Thioredoxin domain-containing protein (GLYMA_17G254200), Glycine max

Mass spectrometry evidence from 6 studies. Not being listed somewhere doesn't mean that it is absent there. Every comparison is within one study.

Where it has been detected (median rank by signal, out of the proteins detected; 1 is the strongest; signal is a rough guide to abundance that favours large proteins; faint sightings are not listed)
* root | #270 of 5500 (1 study)
* miso (microbial community with Glycine max) | #140 of 1200 (1 study)
* tofu | #230 of 1300 (1 study)
* radicle | #690 of 3100 (1 study)
* tempeh (microbial community with Glycine max) | #440 of 1100 (1 study)
* leaf | #1100 of 4500 (2 studies, 570 to 1600)

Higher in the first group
* low phosphate vs high phosphate [first trifoliate leaves of soybean (Williams 82) seedlings grown hydroponically]: 1.9-fold (n=3)
* Tetranychus urticae infestation (21 days) vs not infested [leaves of soybean plants (Glycine max)]: 2.4-fold (n=3)
* 50 mM CaCl2 vs water [radicles of germinating soybean seeds]: 1.9-fold (n=3)